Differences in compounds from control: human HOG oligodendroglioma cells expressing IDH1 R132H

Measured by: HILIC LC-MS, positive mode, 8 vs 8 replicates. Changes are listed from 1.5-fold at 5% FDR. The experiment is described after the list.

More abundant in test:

| Molecule | Factor | q |
| --- | --- | --- |
| N-Acetylneuraminic acid | 8.7-fold | 5e-11 |
| Phosphoserine | 6.1-fold | 9e-05 |
| Deoxyadenosine | 5.1-fold | 5e-07 |
| Phosphoethanolamine | 4.2-fold | 2e-08 |
| CAR 12:0 | 2.8-fold | 0.04 |
| Hypoxanthine | 2.8-fold | 8e-07 |
| PE 40:7 | 1.8-fold | 0.03 |
| CAR 14:0 | 1.7-fold | 0.02 |
| Anserine | 1.7-fold | 0.04 |
| Nicotinamide mononucleotide | 1.6-fold | 0.01 |
| Carnosine | 1.6-fold | 0.003 |
| Serine | 1.5-fold | 4e-07 |

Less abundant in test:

| Metabolite | Factor | q |
| --- | --- | --- |
| O-Acetylserine | 2.8-fold | 0.0005 |
| CAR 8:0;OH | 2.5-fold | 0.0004 |
| CAR 6:0;OH | 2.5-fold | 7e-07 |
| Carnitine | 2-fold | 8e-07 |
| CAR 5:0;OH | 1.9-fold | 2e-07 |
| 6-Phosphogluconolactone | 1.7-fold | 0.006 |
| CAR 5:0 | 1.7-fold | 2e-06 |
| CAR 3:0 | 1.6-fold | 1e-05 |
| Met-Leu | 1.6-fold | 0.0005 |
| Glucose 1-phosphate | 1.6-fold | 0.0006 |
| Imidazoleacetic acid | 1.6-fold | 4e-05 |

The comparison: BAY 2402234 vs DMSO, in IDH1 R132H cells. HOG human oligodendroglioma cells expressing the glioma-associated IDH1 R132H mutant were treated for 24 hours with 10 nM BAY 2402234 or DMSO. The drug inhibits dihydroorotate dehydrogenase and so starves cells of newly made pyrimidine nucleotides; IDH1-mutant glioma cells are reported to depend on this pathway. Metabolites were measured by HILIC mass spectrometry in positive ion mode.

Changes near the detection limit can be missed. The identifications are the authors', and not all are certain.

N-acetylneuraminic acid, phosphoserine, deoxyadenosine and phosphoethanolamine increase most, and free carnitine and several short hydroxylated acylcarnitines decrease. This is much the same pattern seen in cells without the mutation. The pyrimidine pathway intermediates themselves are acids measured in negative ion mode and are not part of this comparison.